# Danio rerio marcksb, Myristoylated alanine-rich protein kinase C substrate b

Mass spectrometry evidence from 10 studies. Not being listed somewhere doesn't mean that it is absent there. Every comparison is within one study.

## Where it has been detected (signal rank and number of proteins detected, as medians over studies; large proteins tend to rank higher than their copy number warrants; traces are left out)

  tectum and habenula	no. 130 of 720 (1 study)
  telencephalon	no. 130 of 420 (2 studies, 34 to 220)
  larva	no. 320 of 1300 (1 study)
  embryo	no. 560 of 2200 (2 studies, 320 to 800)
  sperm	no. 1100 of 4700 (1 study)
  larval trunk	no. 1600 of 5700 (1 study)
  endothelial cells	no. 1000 of 2000 (1 study)
  eye	no. 1400 of 2700 (1 study)

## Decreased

  day 14 (stationary phase) vs day 8 (exponential phase), in zebrafish PAC2 embryonic cell line cultured cells: 1.7x (n=4)